LOC100282430 Ribosomal protein L19 in Zea mays

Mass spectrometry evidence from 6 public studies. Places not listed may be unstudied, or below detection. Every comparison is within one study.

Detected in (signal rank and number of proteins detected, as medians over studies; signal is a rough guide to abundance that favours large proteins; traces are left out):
- root: rank 150 of 1600 (4 studies, 35 to 1200)
- root (Zea mays with Herbaspirillum seropedicae): rank 220 of 1000 (1 study)
- leaf: rank 270 of 1400 (2 studies, 120 to 430)
- leaf (Zea mays with Bipolaris maydis): rank 250 of 680 (1 study)